**GSTA4 (glutathione transferase), Felis catus**

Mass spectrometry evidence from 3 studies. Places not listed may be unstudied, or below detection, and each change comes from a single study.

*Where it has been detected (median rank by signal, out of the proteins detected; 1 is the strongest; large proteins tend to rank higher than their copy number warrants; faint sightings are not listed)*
renal medulla  rank 890 of 2400 (1 study)
oocytes  rank 1100 of 3200 (1 study)
renal cortex  rank 1100 of 2600 (1 study)
connective tissue  rank 1000 of 1800 (1 study)